Title: LysM and putative peptidoglycan-binding domain-containing protein 2 (LYSMD2), Homo sapiens

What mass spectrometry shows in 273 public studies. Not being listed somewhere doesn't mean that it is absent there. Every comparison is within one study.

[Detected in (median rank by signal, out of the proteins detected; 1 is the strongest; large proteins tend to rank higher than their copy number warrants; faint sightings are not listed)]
• synovial fibroblasts: no. 450 of 2200 (1 study)
• motor cortex: no. 850 of 3000 (1 study)
• SK-N-BE(2) cells: no. 1600 of 7600 (1 study)
• HL-60 cells: no. 1300 of 4600 (2 studies, 1100 to 1500)
• pancreatic islets: no. 1500 of 5200 (2 studies, 1500 to 1600)
• mobilized peripheral blood CD34+ cells: no. 2000 of 8300 (1 study)
• stem cell-derived islets: no. 1500 of 4700 (1 study)
• IMR-90 cells: no. 2200 of 7500 (1 study)
• H1299 cells: no. 2200 of 7300 (3 studies, 2000 to 3800)
• leukemic stem/progenitor cells: no. 2300 of 7800 (1 study)
• BE(2)-C cells: no. 2400 of 7400 (1 study)
• LS1034 cells: no. 2500 of 7900 (1 study)
• microglia: no. 2500 of 7200 (1 study)
• HCT-15 cells: no. 2300 of 5900 (2 studies, 1200 to 3300)
• SK-MEL-2 cells: no. 2500 of 6600 (1 study)
• prostate cancer cells: no. 3000 of 9600 (1 study)
• BLM cells: no. 2800 of 7700 (1 study)
• chronic lymphocytic leukemia cells: no. 2000 of 4000 (2 studies, 1100 to 2900)
• embryonic stem cells: no. 2700 of 7200 (1 study)
• PNT1A cells: no. 2300 of 5300 (1 study)
• MOLM-13 cells: no. 2600 of 6600 (2 studies, 2000 to 3200)
• U937 cells: no. 2500 of 5800 (5 studies, 2400 to 4000)
• CD4+CCR6+ T cells: no. 2300 of 5000 (1 study)
• giant cell tumor of bone cells: no. 2700 of 7000 (1 study)
• SEM cells: no. 3000 of 8100 (1 study)
• MelJuso cells: no. 2000 of 3400 (1 study)
• MCF-7 cells: no. 2700 of 6400 (15 studies, middle half 2000 to 3600)
• Jurkat cells: no. 3000 of 7500 (7 studies, 1800 to 4100)
• ABC-1 cells: no. 2000 of 3300 (1 study)
• gingival fibroblasts (Homo sapiens with Human alphaherpesvirus 1): no. 2500 of 5200 (1 study)
• SK-MEL-147 cells: no. 3200 of 8000 (1 study)
• Purkinje cells: no. 2100 of 3400 (1 study)
• LPS141 cells: no. 2900 of 6600 (1 study)
• peripheral blood mononuclear cells: no. 2800 of 6100 (4 studies, 1900 to 3700)
• osteosarcoma cells: no. 3100 of 7100 (1 study)
• bone marrow mesenchymal stem cells: no. 3100 of 7100 (1 study)
• lung adenocarcinoma cells: no. 3100 of 7100 (2 studies, 3000 to 3200)
• A549 cells (Homo sapiens with Influenza A virus): no. 3200 of 7300 (2 studies, 3000 to 3300)
• medulloblastoma: no. 3400 of 8200 (1 study)
• medulloblastoma tumor: no. 3400 of 8300 (1 study)
• neutrophils: no. 2300 of 3800 (2 studies, 1600 to 3000)
• AML cells: no. 2900 of 5700 (2 studies, 2600 to 3200)
• CD8+ CAR-T cells: no. 3100 of 6400 (1 study)
• DAOY cells: no. 3000 of 5900 (2 studies, 2600 to 3300)
• liver endothelial cells: no. 3600 of 8400 (1 study)
• NCI-H2030 cells: no. 2900 of 5600 (2 studies, 2900 to 3000)
• 22Rv1 cells: no. 2900 of 5600 (6 studies, 1900 to 4000)
• hippocampus: no. 2500 of 4200 (3 studies, 2100 to 2700)
• iPSC-derived macrophages: no. 3300 of 7200 (2 studies, 1700 to 5000)
• TT cells: no. 3500 of 8100 (1 study)
• T cells: no. 2900 of 5300 (2 studies, 2500 to 3200)
• colon: no. 2700 of 4800 (1 study)
• temporal cortex: no. 2800 of 4800 (2 studies, 2700 to 2900)
• blood outgrowth endothelial cells: no. 3700 of 8300 (1 study)
• OCI-AML3 cells: no. 2700 of 4300 (1 study)
• SD-1 cells: no. 3100 of 5700 (1 study)
• SKM-1 cells: no. 3200 of 6000 (1 study)
• HMy2.C1R cells: no. 3600 of 7700 (1 study)
• memory T cells: no. 3100 of 5500 (1 study)
• K562 cells: no. 3500 of 6900 (11 studies, middle half 3300 to 4700)
• U1 cells (Homo sapiens with Human immunodeficiency virus 1): no. 3300 of 6400 (1 study)
• ME-1 cells: no. 3200 of 5800 (1 study)
• cardiac endothelial cells: no. 3900 of 8400 (1 study)
• THP-1 cells: no. 3300 of 6200 (4 studies, 3000 to 4200)
• DU145 cells: no. 3300 of 6200 (2 studies, 2600 to 4000)
• naive T cells: no. 3100 of 5400 (1 study)
• UM-UC-3 cells: no. 3100 of 5200 (1 study)
• LNCaP cells: no. 3400 of 6600 (3 studies, 2500 to 3900)
• MCF10A cells: no. 3600 of 7300 (4 studies, 3000 to 4700)
• melanoma: no. 3700 of 7400 (2 studies, 2800 to 4500)
• lymphoma cell lines: no. 4100 of 9100 (1 study)
• MEG-01 cells: no. 3600 of 7300 (2 studies, 2900 to 4400)
• HUVEC: no. 4000 of 8900 (2 studies, 3600 to 4400)
• A549-ACE2 cells (Homo sapiens with Severe acute respiratory syndrome coronavirus 2): no. 3400 of 6300 (1 study)
• pancreatic neuroendocrine neoplasm: no. 3600 of 7000 (1 study)
• PL-21 cells: no. 3300 of 5700 (1 study)
• DLD-1 cells: no. 4200 of 9300 (2 studies, 3700 to 4600)
• endothelial colony forming cells: no. 4000 of 8300 (1 study)
• NALM-6 cells: no. 3900 of 8100 (1 study)
• ML-2 cells: no. 3300 of 5800 (1 study)
• HaCaT cells: no. 4100 of 9000 (2 studies, 3400 to 4800)
• brain microvascular endothelial cells: no. 2800 of 4000 (1 study)
• perirhinal cortex: no. 3100 of 4900 (1 study)
• CD34+ hematopoietic stem/progenitor cells: no. 3700 of 7000 (1 study)
• H460 cells: no. 3600 of 6500 (1 study)
• MV4-11 cells: no. 4100 of 8400 (2 studies, 2700 to 5400)
• adrenal gland: no. 3600 of 6300 (1 study)
• A431 cells: no. 4000 of 8000 (2 studies, 3100 to 4900)
• HPNE cells: no. 3200 of 4900 (1 study)
• A375 cells: no. 3600 of 6400 (8 studies, middle half 2800 to 4200)
• EBC-1 cells: no. 3800 of 7100 (1 study)
• Kasumi-1 cells: no. 3000 of 4500 (1 study)
• HCT116 cells: no. 4000 of 7800 (7 studies, 2700 to 6000)
• aortic endothelial cells: no. 4200 of 8600 (1 study)
• fibroblasts: no. 3900 of 7300 (1 study)
• fibroblasts (Homo sapiens with Murine respirovirus): no. 3900 of 7300 (1 study)
• OCI-AML5 cells: no. 3600 of 5900 (1 study)
• MM6 cells: no. 3600 of 5900 (1 study)
• pleura: no. 3500 of 5500 (1 study)
• white matter: no. 3900 of 6900 (1 study)
• exocrine pancreas: no. 3800 of 6700 (1 study)
• Hs 578T cells: no. 3500 of 5500 (1 study)
• pericytes (Homo sapiens with Severe acute respiratory syndrome coronavirus 2): no. 3800 of 6500 (1 study)
• PSN1 cells: no. 4400 of 8900 (1 study)
• PLB-985 cells: no. 3600 of 5900 (1 study)
• HFFF-TERT fibroblasts (Homo sapiens with human cytomegalovirus): no. 3600 of 5800 (1 study)
• PANC-1 cells: no. 4200 of 7800 (3 studies, 2700 to 4200)
• A549 cells (Homo sapiens with Severe acute respiratory syndrome coronavirus 2): no. 3700 of 6000 (2 studies, 2900 to 4500)
• osteoblasts: no. 4000 of 7100 (1 study)
• T-ALL cells: no. 4100 of 7500 (1 study)
• A549 cells: no. 4200 of 7500 (14 studies, middle half 3700 to 4500)
• pericytes (Homo sapiens with Human immunodeficiency virus 1 with Severe acute respiratory syndrome coronavirus 2): no. 3900 of 6500 (1 study)
• HMC3 cells: no. 4300 of 8100 (2 studies, 4000 to 4700)
• RKO cells: no. 4100 of 7100 (4 studies, 3600 to 4500)
• THP-1 macrophages: no. 3600 of 5500 (3 studies, 3100 to 3800)
• A549-ACE2 cells: no. 3900 of 6300 (1 study)
• KG-1a cells: no. 3800 of 6000 (1 study)
• Huh7 cells: no. 4000 of 6700 (2 studies, 3700 to 4300)
• U2OS cells: no. 4300 of 7600 (5 studies, 3500 to 4700)
• LX-2 cells: no. 4200 of 7300 (2 studies, 3600 to 4800)
• PC-3 cells: no. 4100 of 7100 (2 studies, 2900 to 5300)
• GP2d cells: no. 4000 of 6700 (1 study)
• SK-MEL-28 cells: no. 5100 of 11000 (1 study)
• pancreas: no. 3600 of 5400 (2 studies, 3000 to 4200)
• HT-29 cells: no. 4700 of 9100 (3 studies, 3500 to 5200)
• KG-1 cells: no. 3800 of 6000 (1 study)
• NCI-H660 cells: no. 4800 of 9500 (1 study)
• skin organoid epidermis: no. 4200 of 7100 (1 study)
• breast tumor: no. 3800 of 5800 (2 studies, 3000 to 4600)
• CD4+ T cells: no. 4400 of 7700 (2 studies, 4000 to 4700)
• SW480 cells: no. 4600 of 8500 (3 studies, 3700 to 4700)
• hippocampal graft (Homo sapiens with Mus musculus): no. 4400 of 7600 (1 study)
• A549-hACE2 cells (Homo sapiens with Severe acute respiratory syndrome coronavirus 2): no. 4100 of 6700 (1 study)
• LM2 cells: no. 4300 of 7400 (1 study)
• A549-hACE2 cells: no. 4100 of 6700 (1 study)
• lung endothelial cells: no. 4700 of 8500 (1 study)
• kidney endothelial cells: no. 4700 of 8500 (1 study)
• HAP1 cells: no. 4400 of 7600 (5 studies, 2900 to 5500)
• colon cancer cells: no. 4000 of 6100 (1 study)
• mammary xenograft tumor (Homo sapiens with Mus musculus): no. 4600 of 8100 (1 study)
• NB4 cells: no. 4000 of 6000 (1 study)
• cerebral cortex: no. 3800 of 5600 (3 studies, 2100 to 3900)
• MDA-MB-231 cells: no. 3900 of 5700 (7 studies, 2600 to 4600)
• lung: no. 5100 of 9800 (2 studies)
• EGI-1 cells: no. 3900 of 5800 (1 study)
• T47D cells: no. 3900 of 5700 (2 studies, 3800 to 4100)
• liver: no. 4200 of 6600 (2 studies, 3700 to 4700)
• NB1 cells: no. 4800 of 8300 (2 studies, 4400 to 5100)
• ovarian tumor: no. 4700 of 8100 (2 studies, 4600 to 4800)
• SNU-C5 cells: no. 4700 of 8000 (1 study)
• glioblastoma cells: no. 4500 of 7200 (1 study)
• Merkel cell carcinoma xenograft tumor (Homo sapiens with Mus musculus): no. 5400 of 11000 (1 study)
• BJ-5ta cells: no. 4200 of 6400 (1 study)
• OCI-Ly1 cells: no. 4700 of 7900 (1 study)
• brain endothelial cells: no. 4900 of 8500 (1 study)
• prefrontal cortex: no. 4900 of 8500 (1 study)
• dermal fibroblasts: no. 4500 of 7100 (2 studies, 3600 to 5300)
• SNU-C5 cells (Homo sapiens with Escherichia coli): no. 5100 of 9100 (1 study)
• WM239A cells: no. 4500 of 7200 (1 study)
• cholangiocytes: no. 4600 of 7500 (1 study)
• GAMG cells: no. 4500 of 7000 (2 studies, 4400 to 4500)
• MIA PaCa-2 cells: no. 4200 of 6100 (1 study)
• A2780 cells: no. 4700 of 7600 (2 studies, 4400 to 5000)
• BT-20 cells: no. 4800 of 8100 (1 study)
• Ramos cells: no. 4400 of 6600 (1 study)
• MOLT-4 cells: no. 4200 of 6100 (1 study)
• iPSC-derived dopaminergic neurons: no. 5200 of 8800 (1 study)
• NCI-H1568 cells: no. 4700 of 7200 (1 study)
• 1321N1 cells: no. 5800 of 11000 (1 study)
• MDA-MB-468 cells: no. 5100 of 8200 (2 studies, 3600 to 6600)
• SH-SY5Y cells: no. 5200 of 8400 (7 studies, 3600 to 5800)
• colorectal tumor: no. 5700 of 10000 (1 study)
• COR-L24 cells: no. 5200 of 8500 (1 study)
• HEK293T cells: no. 4900 of 7400 (3 studies, 3200 to 5300)
• NCI-H1975 cells: no. 5100 of 7900 (1 study)
• HT-1080 cells: no. 5300 of 8200 (3 studies, 3200 to 5500)
• A-498 cells: no. 5100 of 7400 (1 study)
• Mast97 cells: no. 5700 of 8700 (1 study)
• MD55A3 cells: no. 5300 of 7700 (1 study)
• LP-1 cells: no. 5600 of 8100 (1 study)
• MAST109 cells: no. 5800 of 8700 (1 study)
• T-REx-293 cells: no. 6000 of 8900 (1 study)
• HEK293 cells: no. 6000 of 9000 (5 studies, 1500 to 7000)
• SW1463 cells: no. 5900 of 8600 (1 study)
• KCNR cells: no. 5900 of 8700 (1 study)
• kidney tubular epithelial cells: no. 6300 of 9200 (1 study)

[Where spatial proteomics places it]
• cytosol: U2OS cells, NCI-H727 cells

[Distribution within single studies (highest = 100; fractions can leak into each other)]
• haematopoietic and lymphoid cancer cell lines 100, prostate cancer cell lines 93, skin cancer cell lines 82, autonomic ganglia cancer cell lines 76, down to bone cancer cell lines 30
• LCC2 cells 100, HCC1569 cells 80, HCC1937 cells 77, HCC1954 cells 73, down to MCF7 cells 44
• BT-20 cells 100, HCC1419 cells 76, MDA-MB-157 cells 71, HCC1143 cells 63, down to MCF7 cells 49
• U-937 cells 100, SKM-1 cells 73, SD-1 cells 72, ME-1 cells 70, down to UT-7 cells 11
• SK-MEL-1 cells 100, G-361 cells 72, SK-MEL-3 cells 56, SH-4 cells 50, down to A375 cells 42
• COG-LL-356h cells 100, CCRF-SB cells 90, COG-LL-394h cells 79, COG-LL-355h cells 73, down to MN-60 cells 29
• TT cells 100, COR-L24 cells 40, KYSE-270 cells 9, SU.86.86 cells 3
• SK-N-AS cells 100, Jurkat cells 96, CAL-33 cells 71, HEK293T cells 12
• HLE cells 100, SNU-387 cells 71, PH5CH hepatocytes 47, HLF cells 43, down to SNU-182 cells 9
• Jurkat cells 100, BLM cells 83, NCI-H2030 cells 81, SK-MEL-2 cells 77, down to NCI-H1975 cells 22
• HLE cells 100, PH5CH-LTm cells 81, PH5CM-LTb1 cells 71, SNU-387 cells 69, down to SNU-182 cells 9

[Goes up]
• human A375 melanoma cells | CR-1-31-B (10 nM, 36 h) vs DMSO | 1.8-fold (n=4)
• BRAF-inhibitor-resistant human A375R melanoma cells selected with PLX4032 | CR-1-31-B (10 nM, 36 h) vs DMSO | 1.5-fold (n=4)
• 10-week cortical organoids differentiated from human induced pluripotent stem cells vs human induced pluripotent stem cells (UCLiOO017-A-1 line) | cortical organoids (IDMA medium) vs undifferentiated iPSCs | quantified only in IDMA organoid (n=3)
• FACS-sorted erythroid cells from in vitro differentiation of human CD34+ hematopoietic stem and progenitor cells | late basophilic stage vs proerythroblast/early basophilic stage | 1.5-fold (n=4)
• human HCT116 colorectal cancer cells | BRG1 knockout after 8 months vs early time point | 1.4-fold (n=2)
• human HEK293 Flp-In T-REx cells with tetracycline-induced KRAS-APEX2 fusion | KRAS G13D vs wild-type KRAS expression | 1.6-fold (n=3)
• human HEK293 cells | SDHA knockout vs control | 1.7-fold (n=3)
• human HEK293T cells | chronic heat stress 39 °C for 1 day vs 37 °C, wild type | 1.5-fold (n=3)
• H9 human embryonic stem cells differentiating into induced neurons by NGN2 induction | day 1 vs day 0 of neuronal differentiation | 1.3-fold (n=2)
• human JeKo-1 mantle cell lymphoma cells with CRISPR activation | CTL019 CAR-T cells (3 days) vs no CAR-T cells, non-targeting control | 2.2-fold (n=3)
• formalin-fixed paraffin-embedded liver tissue from patients with hepatocellular carcinoma | lymphocyte-rich hepatocellular carcinoma vs adjacent normal tissue | 1.6-fold (n=13)
• human MCF7 breast cancer cells | long-term estrogen-deprived (LTED) vs parental, both serum-starved and unstimulated | 17-fold (n=3)
• human MCF7 breast cancer cells | long-term estrogen-deprived (LTED) cells in their own estrogen-free medium vs parental cells in normal medium | 11-fold (n=3)
• human MCF7 breast cancer cells | long-term estrogen deprivation vs parental regular medium | 7.9-fold (n=3)
• in vitro polarized macrophages derived from blood monocytes of healthy donors | M1 polarization (LPS + IFN-gamma) vs M2 polarization (IL-4 + IL-13) | 2.2-fold (n=3)
• monocyte-derived myeloid cells from healthy human blood donors | CAF-induced MDSC vs immature dendritic cells | quantified only in CAF-induced MDSC (n=3)
• human pancreatic ductal adenocarcinoma cells | sotorasib (5 days) vs DMSO | 1.6-fold (n=3)
• human RC-K8 lymphoma cell clones | ZNF217 knockout vs wild type | 2.4-fold (n=4)
• human SH-SY5Y neuroblastoma cells | heterozygous USP7 knockout vs wild type, undifferentiated | 1.5-fold (n=3)
• human SNU-C5 colorectal cancer cells | IFNγ priming vs no priming, both infected with EPEC-0 for 2 h | 1.4-fold (n=2)
• human SNU-C5 colorectal cancer cells | IFNγ priming vs no priming, both infected with EPEC-1 for 2 h | 1.4-fold (n=2)
• PMA-differentiated human THP-1 macrophages | heat-inactivated MVA (12 h) vs mock-infected (12 h) | 1.8-fold (n=2)
• PMA-differentiated human THP-1 macrophages | M1-like polarization (IFN-gamma + LPS) vs M0 macrophages | 1.7-fold (n=3)
• human WaGa Merkel cell carcinoma cells | TA shRNA knockdown vs wild type (10 days) | 2-fold (n=3)

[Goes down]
• BRAF-inhibitor-resistant human A375R melanoma cells selected with PLX4032 vs human A375 melanoma cells | BRAF-inhibitor-resistant A375R vs parental A375, both DMSO-treated | 1.6-fold (n=4)
• primary B cells isolated from human peripheral blood and cultured | EBV infection (4 days) vs uninfected | 1.4-fold (n=3)
• primary B cells isolated from human peripheral blood and cultured | EBV infection (7 days) vs uninfected | 1.7-fold (n=3)
• primary B cells isolated from human peripheral blood and cultured | EBV infection (14 days) vs uninfected | 1.5-fold (n=3)
• primary B cells isolated from human peripheral blood and cultured | EBV infection (28 days) vs uninfected | 1.8-fold (n=3)
• embryoid bodies differentiated from human hi12 iPSCs vs human hi12 induced pluripotent stem cells | embryoid bodies vs iPSCs | 1.4-fold (n=3)
• human HCC827 lung adenocarcinoma cells | gefitinib-resistant HCC827/GR vs parental HCC827 | quantified only in HCC827 parental (n=3)
• human HL-60 acute myeloid leukemia cells | venetoclax-azacitidine resistant subline vs parental | 2.5-fold (n=4)
• human HMC3 microglial cells | narciclasine (24 h) vs DMSO | 1.7-fold (n=3)
• human HMC3 microglial cells | Torin2 (24 h) vs DMSO | 1.8-fold (n=3)
• H9 human embryonic stem cells differentiating into induced neurons by NGN2 induction | day 4 vs day 0 of neuronal differentiation | 1.4-fold (n=2)
• H9 human embryonic stem cells differentiating into induced neurons by NGN2 induction | day 6 vs day 0 of neuronal differentiation | 1.4-fold (n=2)
• H9 human embryonic stem cells differentiating into induced neurons by NGN2 induction | day 10 vs day 0 of neuronal differentiation | 1.4-fold (n=2)
• H9 human embryonic stem cells differentiating into induced neurons by NGN2 induction | day 12 vs day 0 of neuronal differentiation | 1.3-fold (n=2)
• human induced pluripotent stem cells 201B7 vs human dermal fibroblasts HDF1388 in culture | iPSC 201B7 vs parental dermal fibroblasts | 3.3-fold (n=3)
• human K562 chronic myeloid leukemia cells and their imatinib-resistant derivative ImR | imatinib-resistant ImR vs parental K562, both drug-free | 4.7-fold (n=4)
• human LNCaP cells grown in charcoal-stripped serum medium | 10 nM R1881 vs ethanol vehicle | 1.6-fold (n=3)
• human LNCaP cells | compound T (48 h) vs DMSO | 2-fold (n=3)
• human MCF10A cells | TGF-β1 (10 days) vs untreated | 1.4-fold (n=2)
• human MDA-MB-231 breast cancer cells | palbociclib (7 days) vs DMSO, in serum-containing medium | 1.5-fold (n=2)
• human MDA-MB-231 breast cancer cells | WEHI-092 (10 µM, 24 h) vs DMSO | 1.7-fold (n=4)
• human PC3 prostate cancer cells vs human RWPE-1 benign prostate epithelial cells | PC3 prostate cancer cells vs benign RWPE-1 cells, both in MEM | 2-fold (n=3)
• human PC3 cells | compound T (48 h) vs DMSO | 1.9-fold (n=3)
• human SH-SY5Y neuroblastoma cells | differentiated vs undifferentiated, wild type | 1.9-fold (n=3)
• human SK-N-BE2 neuroblastoma cells expressing Cas9 | MPP8 knockout vs non-targeting control | quantified only in NTC control (n=3)
• human SW1222 colorectal cancer cells | hypoxia vs normoxia, both at pH 7.4 | 1.7-fold (n=3)
• human SW1222 colorectal cancer cells | hypoxia vs normoxia, both at pH 6.4 | 2.1-fold (n=3)
• PMA-differentiated human THP-1 macrophages vs human THP-1 cells | PMA-differentiated M0 macrophages vs undifferentiated THP-1 monocytes | 1.6-fold (n=3)
• human U937 promonocytic cells | DON vs untreated | 1.7-fold (n=3)
• human U937 promonocytic cells | DON plus prostratin vs untreated | 1.7-fold (n=3)

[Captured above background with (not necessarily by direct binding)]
• StcE E447D mucin pull-downs from human K562 leukemia cell lysate vs human K562 leukemia cell lysate | StcE E447D pull-down vs unenriched lysate | 7.3-fold (n=3)

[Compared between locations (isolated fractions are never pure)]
• Homo sapiens CD4+ T cells | nucleus vs cytosol, resting cells | 4.7-fold lower (n=3)
• Homo sapiens CD4+ T cells | membrane/organelle fraction vs cytosol, resting cells | 2.9-fold lower (n=3)
• Homo sapiens | HepG2 cells vs PH5CH hepatocytes | quantified only in PH5CH (n=3)
• Homo sapiens | islets vs exocrine tissue, non-pregnant | 3.8-fold higher (n=6)
• Homo sapiens | PC3 vs 22RV1 cells, both vehicle controls in full medium | 6.2-fold lower (n=2)

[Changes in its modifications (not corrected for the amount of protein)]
• K110 acetylation (Q8IV50): human HAP1 cells | HDAC3 knockout with catalytically inactive HDAC3 vs wild type | 1.5-fold lower (n=3)
• K195 acetylation (Q8IV50): human JJN3 multiple myeloma cells | KANSL2 knockout vs wild type | 1.8-fold higher (n=4)
• S24 phosphorylation (Q8IV50): human A549 cells | HBSS starvation (1 h) vs fed DMEM | 1.8-fold higher (n=6)
• S24 phosphorylation (Q8IV50): human HCT116 cells | Salmonella infection (30 min) vs uninfected | 1.8-fold lower (n=3)
• S24 phosphorylation (Q8IV50): human MCF7 breast cancer cells | long-term estrogen-deprived (LTED) vs parental, both serum-starved and unstimulated | 15-fold higher (n=3)
• S24 phosphorylation (Q8IV50): human MCF7 breast cancer cells | long-term estrogen-deprived (LTED) cells in their own estrogen-free medium vs parental cells in normal medium | 15-fold higher (n=3)
• S24 phosphorylation (Q8IV50): human RC-K8 lymphoma cell clones | ZNF217 knockout vs wild type | 3.1-fold higher (n=4)
• S29 phosphorylation (Q8IV50): human MCF7 breast cancer cells | long-term estrogen-deprived (LTED) vs parental, both serum-starved and unstimulated | 18-fold higher (n=3)
• S31 phosphorylation (Q8IV50): human OVCAR5 ovarian cancer cells | cisplatin for 24 h vs untreated, V5-CT45 cells | quantified only in CT45 cisplatin 24h (n=4)
• S5 phosphorylation (Q8IV50): human cardiac myocytes (HCM) in culture | 10% serum (10 min) vs untreated | 5.5-fold lower (n=4)
• S5 phosphorylation (Q8IV50): human DLD-1 cells | 10% serum (10 min) vs untreated | 1.8-fold lower (n=4)
• S5 phosphorylation (Q8IV50): human HaCaT cells | 10% serum (10 min) vs untreated | 2.9-fold lower (n=4)
• S5 phosphorylation (Q8IV50): human MCF7 breast cancer cells | long-term estrogen-deprived (LTED) vs parental, both serum-starved and unstimulated | 5.2-fold higher (n=3)
• S5 phosphorylation (Q8IV50): human MIA PaCa-2 pancreatic cancer cells | MRTX1257 (24 h) vs DMSO | 1.6-fold higher (n=4)
• S5 phosphorylation (Q8IV50): human ML-1 cells | 10% serum (10 min) vs untreated | 2-fold lower (n=4)
• S5 phosphorylation (Q8IV50): human SW-480 colorectal adenocarcinoma cells | LB-100 (4 µM, 12 h) vs untreated | 1.5-fold higher (n=4)